# TG 18:0_22:4_22:6

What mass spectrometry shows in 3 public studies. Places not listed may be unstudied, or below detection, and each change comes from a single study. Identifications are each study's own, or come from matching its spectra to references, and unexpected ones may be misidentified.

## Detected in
mPDAC1 cells (Mus musculus); 1 study
pancreatic cancer cells (Mus musculus); 1 study
bone marrow-derived macrophages (Mus musculus); 1 study

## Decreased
pansteatitis-affected vs healthy, in males — plasma of wild male Mozambique tilapia — 1.6× (n=13)
lipid-depleted vs lipid-replete serum, in RPMI — KrasG12D; Trp53-null mouse pancreatic ductal adenocarcinoma cells (mPDAC1) cultured in RPMI-1640 — 23× (n=3)
lipid-depleted vs lipid-replete serum, in TIFM — KrasG12D; Trp53-null mouse pancreatic ductal adenocarcinoma cells (mPDAC1) cultured in TIFM — 21× (n=3)
lipid-depleted vs lipid-replete serum, in TIFM + arginine — KrasG12D; Trp53-null mouse pancreatic ductal adenocarcinoma cells (mPDAC1) cultured in TIFM supplemented with 1.149 mM arginine — 6.5× (n=3)